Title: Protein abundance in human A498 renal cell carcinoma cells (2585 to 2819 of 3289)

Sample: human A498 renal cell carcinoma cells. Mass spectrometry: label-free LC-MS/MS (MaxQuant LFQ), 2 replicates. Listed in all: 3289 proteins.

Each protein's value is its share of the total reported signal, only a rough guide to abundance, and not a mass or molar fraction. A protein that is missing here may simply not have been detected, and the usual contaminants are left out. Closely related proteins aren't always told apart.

DNA-directed RNA polymerase II subunit RPB11-a (POLR2J/POLR2J3/POLR2J2): 9 ppm, detected in 1 of 2; Selenoprotein M (SELENOM): 9 ppm, detected in 1 of 2; Biorientation of chromosomes in cell division protein 1-like 1 (BOD1L1/BOD1): 9 ppm; Rho GTPase-activating protein 35 (ARHGAP35): 8.9 ppm, detected in 1 of 2; Nucleolar protein 14 (NOP14): 8.9 ppm, detected in 1 of 2; EH domain-binding protein 1-like protein 1 (EHBP1L1): 8.9 ppm; Tumor susceptibility gene 101 protein (TSG101): 8.8 ppm, detected in 1 of 2; Signal peptidase complex subunit 1 (SPCS1): 8.8 ppm, detected in 1 of 2; Exosome complex component RRP41 (EXOSC4): 8.8 ppm, detected in 1 of 2; CDKN2A-interacting protein (CDKN2AIP): 8.8 ppm; Caspase-7 (CASP7): 8.8 ppm; WD repeat-containing protein 74 (WDR74): 8.8 ppm, detected in 1 of 2; Cleavage stimulation factor subunit 2 tau variant (CSTF2T): 8.8 ppm, detected in 1 of 2; Transcription intermediary factor 1-alpha (TRIM24): 8.8 ppm; Glutamine--fructose-6-phosphate aminotransferase [isomerizing] 2 (GFPT2): 8.7 ppm, detected in 1 of 2.
Serine--tRNA ligase, mitochondrial (SARS2): 8.7 ppm, detected in 1 of 2; Mitochondrial inner membrane m-AAA protease component AFG3L2 (AFG3L2): 8.7 ppm; Acyl-CoA-binding domain-containing protein 5 (ACBD5): 8.7 ppm, detected in 1 of 2; Disco-interacting protein 2 homolog B (DIP2B): 8.7 ppm; Exosome complex component RRP46 (EXOSC5): 8.7 ppm, detected in 1 of 2; Pseudouridylate synthase 1 homolog (PUS1): 8.7 ppm; Torsin-4A (TOR4A): 8.7 ppm, detected in 1 of 2; Serine/threonine-protein kinase PLK1 (PLK1): 8.6 ppm, detected in 1 of 2; SWI/SNF-related matrix-associated actin-dependent regulator of chromatin subfamily A containing DEAD/H box 1 (SMARCAD1): 8.6 ppm; Queuine tRNA-ribosyltransferase catalytic subunit 1 (QTRT1): 8.6 ppm; Protein ecdysoneless homolog (ECD): 8.6 ppm; Protein misato homolog 1 (MSTO1): 8.6 ppm; Ras-related GTP-binding protein C (RRAGC/RRAGD): 8.6 ppm; KH domain-containing RNA-binding protein QKI (QKI): 8.6 ppm, detected in 1 of 2; Sedoheptulokinase (SHPK): 8.6 ppm, detected in 1 of 2.
Adenylate kinase 4, mitochondrial (AK4): 8.5 ppm, detected in 1 of 2; DNA-directed RNA polymerase I subunit RPA43 (POLR1F): 8.5 ppm; Polycomb protein SUZ12 (SUZ12): 8.5 ppm; SH2/SH3 adapter protein NCK1 (NCK1/NCK2): 8.5 ppm, detected in 1 of 2; Rho guanine nucleotide exchange factor 1 (ARHGEF1): 8.5 ppm; Ribulose-phosphate 3-epimerase (RPE/RPEL1): 8.5 ppm, detected in 1 of 2; DCN1-like protein 1 (DCUN1D1): 8.5 ppm; Thioredoxin-related transmembrane protein 2 (TMX2): 8.5 ppm; Stromal cell-derived factor 2-like protein 1 (SDF2L1): 8.5 ppm, detected in 1 of 2; TBC1 domain family member 15 (TBC1D15): 8.4 ppm, detected in 1 of 2; ARF GTPase-activating protein GIT1 (GIT1): 8.4 ppm, detected in 1 of 2; H(+)/Cl(-) exchange transporter 7 (CLCN7): 8.4 ppm, detected in 1 of 2; Signal transducer and activator of transcription 6 (STAT6): 8.4 ppm, detected in 1 of 2; Exosome complex component CSL4 (EXOSC1): 8.4 ppm, detected in 1 of 2; tRNA (guanine-N(7)-)-methyltransferase non-catalytic subunit WDR4 (WDR4): 8.4 ppm, detected in 1 of 2.
KIF-binding protein (KIFBP): 8.4 ppm, detected in 1 of 2; Ubiquitin-like modifier-activating enzyme 5 (UBA5): 8.3 ppm, detected in 1 of 2; Squalene monooxygenase (SQLE): 8.3 ppm, detected in 1 of 2; Cyclin-dependent kinase 4 (CDK4): 8.3 ppm, detected in 1 of 2; Negative elongation factor C/D (NELFCD): 8.3 ppm; Mitochondrial Rho GTPase 2 (RHOT2): 8.3 ppm, detected in 1 of 2; Diphosphomevalonate decarboxylase (MVD): 8.3 ppm, detected in 1 of 2; Cyclin-dependent kinase 9 (CDK9): 8.3 ppm, detected in 1 of 2; Testis-expressed protein 10 (TEX10): 8.3 ppm; Protein PAXX (PAXX): 8.2 ppm; Mitochondrial antiviral-signaling protein (MAVS): 8.2 ppm; Protocadherin gamma-A10 (PCDHGA10/PCDHGA4/PCDHGA11/…): 8.2 ppm, detected in 1 of 2; GPI-anchor transamidase component PIGS (PIGS): 8.2 ppm; Mediator of RNA polymerase II transcription subunit 15 (MED15): 8.2 ppm; Rab GTPase-binding effector protein 2 (RABEP2): 8.2 ppm.
KN motif and ankyrin repeat domain-containing protein 1 (KANK1): 8.1 ppm, detected in 1 of 2; UPF0489 protein C5orf22 (C5orf22): 8.1 ppm; G2/mitotic-specific cyclin-B1 (CCNB1): 8.1 ppm; RRP15-like protein (RRP15): 8.1 ppm, detected in 1 of 2; Protein MON2 homolog (MON2): 8 ppm; YLP motif-containing protein 1 (YLPM1): 8 ppm, detected in 1 of 2; WD repeat-containing protein 44 (WDR44): 8 ppm; Collagen alpha-1(I) chain (COL1A1): 8 ppm, detected in 1 of 2; Phospholipid hydroperoxide glutathione peroxidase GPX4 (GPX4): 8 ppm, detected in 1 of 2; Large ribosomal subunit protein uL29m (MRPL47): 8 ppm, detected in 1 of 2; Transmembrane and ubiquitin-like domain-containing protein 2 (TMUB2): 8 ppm; Large ribosomal subunit protein uL16m (MRPL16): 8 ppm, detected in 1 of 2; Nonsense-mediated mRNA decay factor SMG8 (SMG8): 7.9 ppm; Ubiquitin-conjugating enzyme E2 G1 (UBE2G1): 7.9 ppm, detected in 1 of 2; Tyrosine-protein kinase SYK (SYK): 7.9 ppm.
Antiviral innate immune response receptor RIG-I (RIGI): 7.9 ppm, detected in 1 of 2; General transcription factor IIE subunit 1 (GTF2E1): 7.9 ppm; Protein regulator of cytokinesis 1 (PRC1): 7.9 ppm; Large ribosomal subunit protein mL54 (MRPL54): 7.8 ppm; Serine/threonine-protein kinase 38 (STK38): 7.8 ppm; DNA ligase 3 (LIG3): 7.8 ppm; Large ribosomal subunit protein bL28m (MRPL28): 7.8 ppm; BET1 homolog (BET1): 7.8 ppm, detected in 1 of 2; Protein BRICK1 (BRK1): 7.8 ppm, detected in 1 of 2; Golgi integral membrane protein 4 (GOLIM4): 7.7 ppm, detected in 1 of 2; Lipase maturation factor 2 (LMF2): 7.7 ppm; Aldehyde dehydrogenase family 3 member B1 (ALDH3B1/ALDH3B2): 7.7 ppm, detected in 1 of 2; Serine/threonine-protein phosphatase 2A 56 kDa regulatory subunit epsilon isoform (PPP2R5E/PPP2R5B): 7.7 ppm; SR-related and CTD-associated factor 4 (SCAF4): 7.7 ppm, detected in 1 of 2; COP9 signalosome complex subunit 7b (COPS7B): 7.7 ppm, detected in 1 of 2.
Pre-mRNA-splicing factor ISY1 homolog (ISY1): 7.7 ppm; Golgi-resident adenosine 3',5'-bisphosphate 3'-phosphatase (BPNT2): 7.7 ppm, detected in 1 of 2; Pseudouridylate synthase TRUB1 (TRUB1): 7.7 ppm, detected in 1 of 2; La-related protein 4B (LARP4B): 7.6 ppm, detected in 1 of 2; Delta(3,5)-Delta(2,4)-dienoyl-CoA isomerase, mitochondrial (ECH1): 7.6 ppm, detected in 1 of 2; HAUS augmin-like complex subunit 6 (HAUS6): 7.6 ppm, detected in 1 of 2; Acylglycerol kinase, mitochondrial (AGK): 7.6 ppm, detected in 1 of 2; LisH domain-containing protein ARMC9 (ARMC9): 7.6 ppm; Syntaxin-12 (STX12): 7.6 ppm, detected in 1 of 2; Kinetochore protein Spc25 (SPC25): 7.6 ppm, detected in 1 of 2; Mortality factor 4-like protein 2 (MORF4L2): 7.6 ppm; N(G),N(G)-dimethylarginine dimethylaminohydrolase 1 (DDAH1): 7.6 ppm, detected in 1 of 2; Aflatoxin B1 aldehyde reductase member 2 (AKR7A2/AKR7L/AKR7A3): 7.6 ppm, detected in 1 of 2; Alpha-crystallin B chain (CRYAB): 7.6 ppm, detected in 1 of 2; Large ribosomal subunit protein uL1m (MRPL1): 7.6 ppm, detected in 1 of 2.
Nuclear inhibitor of protein phosphatase 1 (PPP1R8): 7.6 ppm, detected in 1 of 2; Beta-1,4-galactosyltransferase 1 (B4GALT1): 7.6 ppm, detected in 1 of 2; Urokinase plasminogen activator surface receptor (PLAUR): 7.6 ppm; Chitobiosyldiphosphodolichol beta-mannosyltransferase (ALG1): 7.6 ppm, detected in 1 of 2; DNA primase small subunit (PRIM1): 7.6 ppm; Anoctamin-6 (ANO6): 7.5 ppm, detected in 1 of 2; DnaJ homolog subfamily C member 11 (DNAJC11): 7.5 ppm, detected in 1 of 2; LIM domain only protein 7 (LMO7): 7.5 ppm; Signal-induced proliferation-associated 1-like protein 3 (SIPA1L3): 7.5 ppm, detected in 1 of 2; Small ribosomal subunit protein mS23 (MRPS23): 7.4 ppm, detected in 1 of 2; Putative E3 ubiquitin-protein ligase UBR7 (UBR7): 7.4 ppm, detected in 1 of 2; ATP-dependent RNA helicase DHX29 (DHX29): 7.4 ppm; Triple functional domain protein (TRIO): 7.4 ppm; Glutamine amidotransferase-like class 1 domain-containing protein 3, mitochondrial (GATD3): 7.4 ppm, detected in 1 of 2; Fragile X messenger ribonucleoprotein 1 (FMR1): 7.4 ppm, detected in 1 of 2.
DNA dC->dU-editing enzyme APOBEC-3C (APOBEC3C): 7.3 ppm, detected in 1 of 2; YTH domain-containing protein 1 (YTHDC1): 7.3 ppm; Serine/threonine-protein kinase TBK1 (TBK1): 7.3 ppm; Tumor necrosis factor receptor superfamily member 10A (TNFRSF10A): 7.3 ppm; Structural maintenance of chromosomes flexible hinge domain-containing protein 1 (SMCHD1): 7.3 ppm; Ras association domain-containing protein 7 (RASSF7): 7.3 ppm, detected in 1 of 2; Myelin protein zero-like protein 1 (MPZL1): 7.3 ppm, detected in 1 of 2; Cystine/glutamate transporter (SLC7A11): 7.2 ppm; Bis(5'-nucleosyl)-tetraphosphatase [asymmetrical] (NUDT2): 7.2 ppm, detected in 1 of 2; Merlin (NF2): 7.2 ppm; Rho guanine nucleotide exchange factor 2 (ARHGEF2): 7.2 ppm, detected in 1 of 2; Tyrosine--tRNA ligase, mitochondrial (YARS2): 7.2 ppm, detected in 1 of 2; Gamma-soluble NSF attachment protein (NAPG): 7.1 ppm, detected in 1 of 2; DDB1- and CUL4-associated factor 7 (DCAF7): 7.1 ppm, detected in 1 of 2; Lysosomal alpha-glucosidase (GAA): 7.1 ppm, detected in 1 of 2.
Centromere protein F (CENPF): 7.1 ppm, detected in 1 of 2; Nicotinate phosphoribosyltransferase (NAPRT): 7.1 ppm, detected in 1 of 2; Polyadenylate-binding protein-interacting protein 2 (PAIP2): 7.1 ppm, detected in 1 of 2; All-trans-retinol 13,14-reductase (RETSAT): 7.1 ppm, detected in 1 of 2; Conserved oligomeric Golgi complex subunit 4 (COG4): 7 ppm, detected in 1 of 2; Retrotransposon-derived protein PEG10 (PEG10): 7 ppm, detected in 1 of 2; Metal cation symporter ZIP14 (SLC39A14): 7 ppm, detected in 1 of 2; Cdc42-interacting protein 4 (TRIP10): 7 ppm, detected in 1 of 2; CXADR-like membrane protein (CLMP): 7 ppm; BRISC and BRCA1-A complex member 2 (BABAM2): 7 ppm; RNA polymerase-associated protein CTR9 homolog (CTR9): 6.9 ppm, detected in 1 of 2; Anoctamin-10 (ANO10): 6.9 ppm, detected in 1 of 2; Protein disulfide-isomerase TMX3 (TMX3): 6.9 ppm, detected in 1 of 2; Cell cycle progression protein 1 (CCPG1): 6.9 ppm, detected in 1 of 2; Lysophospholipase-like protein 1 (LYPLAL1): 6.9 ppm, detected in 1 of 2.
DCN1-like protein 5 (DCUN1D5): 6.9 ppm, detected in 1 of 2; Signal transducing adapter molecule 2 (STAM2): 6.9 ppm, detected in 1 of 2; Alpha-parvin (PARVA): 6.9 ppm, detected in 1 of 2; Septin-6 (SEPTIN6): 6.9 ppm, detected in 1 of 2; Huntingtin (HTT): 6.8 ppm; Double-strand-break repair protein rad21 homolog (RAD21/RAD21L1): 6.8 ppm, detected in 1 of 2; Unconventional myosin-VI (MYO6): 6.8 ppm, detected in 1 of 2; Large ribosomal subunit protein bL19m (MRPL19): 6.8 ppm, detected in 1 of 2; Zinc transporter 7 (SLC30A7): 6.8 ppm, detected in 1 of 2; Influenza virus NS1A-binding protein (IVNS1ABP): 6.7 ppm, detected in 1 of 2; Ubiquilin-4 (UBQLN4): 6.7 ppm, detected in 1 of 2; Charged multivesicular body protein 2b (CHMP2B): 6.7 ppm, detected in 1 of 2; RNA-binding protein 26 (RBM26): 6.7 ppm, detected in 1 of 2; tRNA (34-2'-O)-methyltransferase regulator WDR6 (WDR6): 6.7 ppm, detected in 1 of 2; Armadillo repeat-containing protein 1 (ARMC1): 6.7 ppm, detected in 1 of 2.
Pleckstrin homology domain-containing family A member 5 (PLEKHA5): 6.7 ppm, detected in 1 of 2; DNA-directed RNA polymerases I and III subunit RPAC2 (POLR1D): 6.7 ppm, detected in 1 of 2; Heme oxygenase 1 (HMOX1): 6.7 ppm, detected in 1 of 2; Branched-chain-amino-acid aminotransferase, mitochondrial (BCAT2): 6.7 ppm, detected in 1 of 2; Serine/threonine-protein kinase RIO2 (RIOK2): 6.6 ppm; Cyclin-dependent kinase 12 (CDK12/CDK13): 6.6 ppm; Thioredoxin reductase 2, mitochondrial (TXNRD2): 6.6 ppm, detected in 1 of 2; Small ribosomal subunit protein mS39 (PTCD3): 6.6 ppm, detected in 1 of 2; Programmed cell death protein 2-like (PDCD2L): 6.6 ppm, detected in 1 of 2; General transcription factor IIH subunit 2-like protein (GTF2H2C/GTF2H2): 6.5 ppm; GMP reductase 2 (GMPR2): 6.5 ppm, detected in 1 of 2; Importin-11 (IPO11): 6.5 ppm; 7-dehydrocholesterol reductase (DHCR7): 6.4 ppm, detected in 1 of 2; NADH dehydrogenase [ubiquinone] 1 alpha subcomplex subunit 7 (NDUFA7): 6.4 ppm, detected in 1 of 2; Rab9 effector protein with kelch motifs (RABEPK): 6.4 ppm, detected in 1 of 2.
Protein O-glucosyltransferase 3 (POGLUT3): 6.4 ppm, detected in 1 of 2; GPI-anchor transamidase (PIGK): 6.4 ppm; PDZ domain-containing protein 11 (PDZD11): 6.4 ppm, detected in 1 of 2; eEF1A lysine and N-terminal methyltransferase (METTL13): 6.4 ppm, detected in 1 of 2; Cleavage and polyadenylation specificity factor subunit 1 (CPSF1): 6.4 ppm, detected in 1 of 2; DNA replication complex GINS protein SLD5 (GINS4): 6.3 ppm, detected in 1 of 2; WASH complex subunit 5 (WASHC5): 6.3 ppm, detected in 1 of 2; Superkiller complex protein 2 (SKIC2): 6.3 ppm, detected in 1 of 2; Histamine N-methyltransferase (HNMT): 6.3 ppm, detected in 1 of 2; Poly(A) RNA polymerase, mitochondrial (MTPAP): 6.3 ppm, detected in 1 of 2; Zinc finger CCCH domain-containing protein 7A (ZC3H7A): 6.3 ppm, detected in 1 of 2; V-type proton ATPase subunit F (ATP6V1F): 6.3 ppm, detected in 1 of 2; Methylated-DNA--protein-cysteine methyltransferase (MGMT): 6.3 ppm, detected in 1 of 2; GTPase Era, mitochondrial (ERAL1): 6.2 ppm, detected in 1 of 2; Very long chain fatty acid elongase 1 (ELOVL1): 6.2 ppm, detected in 1 of 2.
DNA replication complex GINS protein PSF3 (GINS3): 6.2 ppm, detected in 1 of 2; NADH dehydrogenase [ubiquinone] 1 alpha subcomplex assembly factor 3 (NDUFAF3): 6.2 ppm; Serine/threonine-protein kinase PAK 4 (PAK4/PAK5): 6.1 ppm, detected in 1 of 2; U5 small nuclear ribonucleoprotein TSSC4 (TSSC4): 6.1 ppm, detected in 1 of 2; MORF4 family-associated protein 1 (MRFAP1/MRFAP1L1): 6.1 ppm, detected in 1 of 2; Alpha-ketoglutarate dehydrogenase component 4 (KGD4): 6.1 ppm, detected in 1 of 2; ATP-dependent RNA helicase SUPV3L1, mitochondrial (SUPV3L1): 6.1 ppm, detected in 1 of 2; ER membrane protein complex subunit 4 (EMC4): 6.1 ppm, detected in 1 of 2; WW domain-containing transcription regulator protein 1 (WWTR1): 6.1 ppm, detected in 1 of 2; Conserved oligomeric Golgi complex subunit 7 (COG7): 6.1 ppm, detected in 1 of 2; NEDD8 ultimate buster 1 (NUB1): 6.1 ppm; Vesicle transport protein GOT1B (GOLT1B): 6.1 ppm, detected in 1 of 2; Collagen alpha-1(VI) chain (COL6A1): 6 ppm, detected in 1 of 2; Serine/threonine-protein kinase N2 (PKN2): 6 ppm, detected in 1 of 2; Coiled-coil domain-containing protein 12 (CCDC12): 6 ppm, detected in 1 of 2.
Small COPII coat GTPase SAR1B (SAR1B): 6 ppm, detected in 1 of 2; MOB-like protein phocein (MOB4): 6 ppm, detected in 1 of 2; Syndecan-1 (SDC1): 6 ppm, detected in 1 of 2; U3 small nucleolar ribonucleoprotein protein IMP3 (IMP3): 6 ppm, detected in 1 of 2; Ephrin type-B receptor 2 (EPHB2): 6 ppm, detected in 1 of 2; RNA 3'-terminal phosphate cyclase-like protein (RCL1): 6 ppm, detected in 1 of 2; Vacuolar-sorting protein SNF8 (SNF8): 5.9 ppm, detected in 1 of 2; CREB-binding protein (CREBBP): 5.9 ppm; Chromatin assembly factor 1 subunit B (CHAF1B): 5.9 ppm; Regulatory-associated protein of mTOR (RPTOR): 5.9 ppm; Importin-8 (IPO8): 5.9 ppm; E3 ubiquitin-protein ligase BRE1B (RNF40): 5.8 ppm, detected in 1 of 2; Macrophage colony-stimulating factor 1 (CSF1): 5.8 ppm; Telomere length regulation protein TEL2 homolog (TELO2): 5.8 ppm, detected in 1 of 2; PCNA-associated factor (PCLAF): 5.8 ppm, detected in 1 of 2.
Ras-related protein Rab-5A (RAB5A): 5.8 ppm, detected in 1 of 2; tRNA-dihydrouridine(47) synthase [NAD(P)(+)]-like (DUS3L): 5.8 ppm; Bcl-2-like protein 1 (BCL2L1): 5.8 ppm, detected in 1 of 2; DNA fragmentation factor subunit alpha (DFFA): 5.8 ppm, detected in 1 of 2; Sodium/myo-inositol cotransporter (SLC5A3): 5.8 ppm, detected in 1 of 2; Centromere/kinetochore protein zw10 homolog (ZW10): 5.7 ppm, detected in 1 of 2; Brefeldin A-inhibited guanine nucleotide-exchange protein 2 (ARFGEF2): 5.7 ppm, detected in 1 of 2; Coronin-1A (CORO1A): 5.7 ppm, detected in 1 of 2; Vacuolar protein sorting-associated protein 37A (VPS37A): 5.7 ppm, detected in 1 of 2; COMM domain-containing protein 9 (COMMD9): 5.7 ppm, detected in 1 of 2.